# Rat spinal cord 15 hours after cryoinjury compared with intact cord (1 to 161 of 322)

A copper probe chilled in liquid nitrogen was applied for one minute to the exposed spinal cord of adult male Sprague-Dawley rats at the Th13 level, producing a localized freezing injury. The injured segment (Th12 to L1) was collected 15 hours later and compared with the same region from uninjured rats. At this early stage, injury involves bleeding, breakdown of the blood–spinal cord barrier and the start of inflammation.

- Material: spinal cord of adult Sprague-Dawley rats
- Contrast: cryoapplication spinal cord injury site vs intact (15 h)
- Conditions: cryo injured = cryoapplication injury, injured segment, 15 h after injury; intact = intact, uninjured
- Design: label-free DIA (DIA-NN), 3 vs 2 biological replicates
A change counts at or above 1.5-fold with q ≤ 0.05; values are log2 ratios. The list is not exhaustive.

Of 6454 proteins compared, 231 were higher and 91 lower in “cryo injured” than in “intact”.

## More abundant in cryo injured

| gene | protein | log2 fold change |
| --- | --- | --- |
| Serpina3n | Serine protease inhibitor A3N | +5.5 |
| F10 | Coagulation factor X | +5.0 |
| Serpina10 | Protein Z-dependent protease inhibitor | +4.6 |
| Hp | Haptoglobin | +4.6 |
| Proz | Vitamin K-dependent protein Z | +4.3 |
| F2 | Prothrombin | +4.2 |
| Orm1 | Alpha-1-acid glycoprotein | +4.1 |
| Kng1 | Kininogen 1 | +4.0 |
| Apoh | Beta-2-glycoprotein 1 | +4.0 |
| F9 | Coagulation factor IX | +3.9 |
| Vtn | Aa1018 | +3.8 |
| C9 | Complement component C9 | +3.8 |
| Map1 | T-kininogen 1 | +3.8 |
| Cfhr1 | Complement factor H-related 1 | +3.8 |
| Plg | Plasminogen | +3.8 |
| Hrgl1 | Histidine-rich glycoprotein | +3.7 |
| Crp | C-reactive protein | +3.6 |
| Serpind1 | Heparin cofactor 2 | +3.6 |
| Hrg | Histidine-rich glycoprotein | +3.6 |
| P02761 | Major urinary protein | +3.6 |
| Pros1 | Vitamin K-dependent protein S | +3.5 |
| Gc | Vitamin D-binding protein | +3.5 |
| ENSRNOG00000063707 | Ig-like domain-containing protein | +3.5 |
| Serpina4 | Serpin family A member 4 | +3.5 |
| ENSRNOG00000064207 | Ig-like domain-containing protein | +3.4 |
| Fetub | Fetuin-B | +3.4 |
| Apoc1 | Apolipoprotein C-I | +3.4 |
| Serpinc1 | Antithrombin-III | +3.4 |
| Rbp4 | Retinol-binding protein 4 | +3.3 |
| Igh-1a | Ig gamma-2B chain C region | +3.3 |
| Hpx | Hemopexin | +3.3 |
| Inhca | Inhibitor of carbonic anhydrase | +3.3 |
| Igkvl-ps2 | Immunoglobulin kappa variable like, pseudogene 2 | +3.2 |
| Azgp1 | Zinc-alpha-2-glycoprotein | +3.2 |
| C4bpa | C4b-binding protein alpha chain | +3.2 |
| Pglyrp2 | Peptidoglycan recognition protein 2 | +3.2 |
| Csta3 | Cystatin A family member 3 | +3.2 |
| P20759 | Ig gamma-1 chain C region | +3.2 |
| Hmox1 | Heme oxygenase 1 | +3.2 |
| C5 | Complement C5 | +3.1 |
| F12 | Coagulation factor XII | +3.1 |
| Itih4 | Inter-alpha-trypsin inhibitor heavy chain 4 | +3.1 |
| Hps5 | Hermansky-Pudlak syndrome 5 protein homolog | +3.1 |
| Serpina1 | Alpha-1-antiproteinase | +3.1 |
| C8a | Complement C8 alpha chain | +3.0 |
| Ttr | Transthyretin | +3.0 |
| C8b | Complement component C8 beta chain | +3.0 |
| Cfi | Complement factor I | +3.0 |
| Cfb | Complement factor B | +3.0 |
| Fgb | Fibrinogen beta chain | +3.0 |
| F5 | Coagulation factor V | +3.0 |
| Selenop | Selenoprotein P | +2.9 |
| Gp1bb | Platelet glycoprotein Ib beta chain | +2.9 |
| Ces1c | Carboxylesterase 1C | +2.9 |
| Serpinf2 | Serpin family F member 2 | +2.9 |
| Serpina3m | Serpin family A member 3M | +2.9 |
| C3 | Complement C3 | +2.8 |
| Cfh | Complement factor H | +2.8 |
| ENSRNOG00000065283 | Ig-like domain-containing protein | +2.8 |
| Fgg | Fibrinogen gamma chain | +2.7 |
| Cfd | Complement factor D | +2.7 |
| Pon1 | Serum paraoxonase/arylesterase 1 | +2.7 |
| Gp9 | Glycoprotein 9 | +2.7 |
| Serpina3l | Serine protease inhibitor A3L | +2.7 |
| Itga2b | Integrin alpha-IIb | +2.7 |
| Ahsg | Alpha-2-HS-glycoprotein | +2.7 |
| AABR07060872.1 | Ig-like domain-containing protein | +2.7 |
| Serpina3k | Serine protease inhibitor A3K | +2.7 |
| ENSRNOG00000067894 | Ig-like domain-containing protein | +2.6 |
| Afm | Afamin | +2.6 |
| Serpina6 | Corticosteroid-binding globulin | +2.6 |
| Apcs | Serum amyloid P-component | +2.6 |
| Igg-2a | Ig gamma-2A chain C region | +2.6 |
| P20762 | Ig gamma-2C chain C region | +2.6 |
| Ambp | Protein AMBP | +2.6 |
| Itih2 | Inter-alpha-trypsin inhibitor heavy chain 2 | +2.6 |
| Agt | Angiotensinogen | +2.6 |
| Proc | Vitamin K-dependent protein C | +2.5 |
| Tf | Serotransferrin | +2.5 |
| Fga | Fibrinogen alpha chain | +2.4 |
| Klkb1 | Plasma kallikrein | +2.4 |

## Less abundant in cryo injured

| gene | description | log2 fold change |
| --- | --- | --- |
| Wdr18 | WD repeat-containing protein 18 | -1.7 |
| Pex6 | Peroxisomal ATPase PEX6 | -1.7 |
| Fbll1 | Fibrillarin-like 1 | -1.7 |
| Kcnb2 | Potassium voltage-gated channel subfamily B member 2 | -1.5 |
| Smyd2 | N-lysine methyltransferase SMYD2 | -1.4 |
| Ttc3 | E3 ubiquitin-protein ligase TTC3 | -1.4 |
| Eif4enif1 | Eukaryotic translation initiation factor 4E nuclear import factor 1 | -1.4 |
| Garem1 | GRB2-associated and regulator of MAPK1 | -1.4 |
| Pdcd4 | Programmed cell death protein 4 | -1.3 |
| Luc7l2 | LUC7-like 2 pre-mRNA splicing factor | -1.3 |
| Rbm14 | RNA-binding protein 14 | -1.3 |
| Gemin5 | Gem-associated protein 5 | -1.3 |
| Nop58 | Nucleolar protein 58 | -1.3 |
| Sparc | SPARC | -1.2 |
| Gprasp1 | G-protein coupled receptor-associated sorting protein 1 | -1.2 |
| Mrpl30 | Large ribosomal subunit protein uL30m | -1.2 |
| Hnrnph2 | Heterogeneous nuclear ribonucleoprotein H2 | -1.2 |
| Rfc2 | Replication factor C subunit 2 | -1.2 |
| Pnma8b | PNMA family member 8B | -1.1 |
| Nop56 | Nucleolar protein 56 | -1.1 |
| Gpsm1 | G-protein-signaling modulator 1 | -1.1 |
| Rbfox2 | RNA binding protein fox-1 homolog 2 | -1.1 |
| Pcmtd1 | Protein-L-isoaspartate O-methyltransferase domain-containing protein 1 | -1.0 |
| Nova2 | NOVA alternative splicing regulator 2 | -1.0 |
| Zwint | Outer kinetochore KNL1 complex subunit ZWINT | -1.0 |
| Dgkb | Diacylglycerol kinase | -1.0 |
| Fgfr3 | Fibroblast growth factor receptor | -1.0 |
| Matr3 | Matrin-3 | -1.0 |
| Xpo5 | Exportin-5 | -1.0 |
| Dzip3 | RING-type E3 ubiquitin transferase | -1.0 |
| Hdac5 | Histone deacetylase | -1.0 |
| Pcp4 | Calmodulin regulator protein PCP4 | -0.9 |
| Elmod1 | ELMO domain containing 1 | -0.9 |
| Tsc2 | Tuberin | -0.9 |
| Rbck1 | RanBP-type and C3HC4-type zinc finger-containing protein 1 | -0.9 |
| Hap1 | Huntingtin-associated protein 1 | -0.9 |
| Krit1 | Krev interaction trapped protein 1 | -0.9 |
| Fry | FRY microtubule binding protein | -0.9 |
| Rasgrf1 | Ras-specific guanine nucleotide-releasing factor 1 | -0.9 |
| Grb10 | Growth factor receptor-bound protein 10 | -0.9 |
| Jph3 | Junctophilin | -0.9 |
| Shd | SH2 domain-containing adapter protein D | -0.9 |
| Cog3 | Conserved oligomeric Golgi complex subunit 3 | -0.9 |
| Tle5 | TLE family member 5 | -0.9 |
| Ahi1 | Jouberin | -0.9 |
| Adnp | Activity-dependent neuroprotector homeobox protein | -0.9 |
| Matk | Megakaryocyte-associated tyrosine-protein kinase | -0.9 |
| Prr36 | Proline rich 36 | -0.8 |
| Gprc5b | G protein-coupled receptor, class C, group 5, member B | -0.8 |
| Nubpl | Iron-sulfur cluster transfer protein NUBPL | -0.8 |
| Ube3c | Ubiquitin-protein ligase E3C | -0.8 |
| Rps6ka5 | Ribosomal protein S6 kinase | -0.8 |
| Klhl22 | Kelch-like protein 22 | -0.8 |
| Map2k7 | Dual specificity mitogen-activated protein kinase kinase 7 | -0.8 |
| Smpd4 | Sphingomyelin phosphodiesterase 4 | -0.8 |
| Ctdp1 | RNA polymerase II subunit A C-terminal domain phosphatase | -0.8 |
| Actl6b | Actin-like protein 6B | -0.8 |
| Mlf2 | Myeloid leukemia factor 2 | -0.8 |
| Map3k4 | Mitogen-activated protein kinase kinase kinase 4 | -0.8 |
| Dmwd | DM1 locus, WD repeat containing | -0.8 |
| Acsf3 | Malonate--CoA ligase ACSF3, mitochondrial | -0.7 |
| Tnk2 | Activated CDC42 kinase 1 | -0.7 |
| Golga2 | Golgin subfamily A member 2 | -0.7 |
| Dnajc9 | DnaJ homolog subfamily C member 9 | -0.7 |
| Dusp22 | JNK pathway associated phosphatase | -0.7 |
| Arhgef11 | Rho guanine nucleotide exchange factor 11 | -0.7 |
| Pcif1 | mRNA (2'-O-methyladenosine-N(6)-)-methyltransferase | -0.7 |
| Rab11fip2 | Rab11 family-interacting protein 2 | -0.7 |
| Srrm2 | Serine/arginine repetitive matrix 2 | -0.7 |
| Git2 | ARF GTPase-activating protein GIT2 | -0.7 |
| Cd99l2 | CD99 antigen-like protein 2 | -0.7 |
| Pkia | cAMP-dependent protein kinase inhibitor alpha | -0.7 |
| Tufm | Elongation factor Tu, mitochondrial | -0.7 |
| Trip12 | E3 ubiquitin-protein ligase TRIP12 | -0.7 |
| Fbxl17l1 | F-box and leucine-rich repeat protein 17 like 1 | -0.7 |
| Coq8a | Atypical kinase COQ8A, mitochondrial | -0.7 |
| Caskin1 | Caskin-1 | -0.7 |
| Fez1 | Fasciculation and elongation protein zeta-1 | -0.7 |
| Sash1 | SAM and SH3 domain-containing protein 1 | -0.7 |
| Yars2 | Tyrosine--tRNA ligase, mitochondrial | -0.6 |

The increases are dominated by circulating plasma proteins: coagulation factors (F2, F9, F10, protein Z, protein S), haptoglobin, C-reactive protein, complement components and immunoglobulin-like proteins. This reflects plasma entering the damaged cord rather than production by spinal cord cells. The decreases are modest and include several RNA-processing and nucleolar proteins (Nop56, Nop58, Matr3, Rbfox2, Nova2).